Title: CBF5 (H/ACA ribonucleoprotein complex subunit CBF5) in Chaetomium thermophilum

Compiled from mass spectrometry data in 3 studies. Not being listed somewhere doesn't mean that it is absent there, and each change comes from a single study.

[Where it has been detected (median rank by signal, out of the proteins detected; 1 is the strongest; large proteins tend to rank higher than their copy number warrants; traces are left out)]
mycelium | no. 480 of 3700 (1 study)
cultured cells | no. 820 of 5000 (1 study)

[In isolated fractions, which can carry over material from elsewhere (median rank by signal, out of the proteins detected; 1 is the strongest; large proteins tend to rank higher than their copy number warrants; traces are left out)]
cultured cells, high-molecular-weight SEC fractions | no. 580 of 3000 (1 study)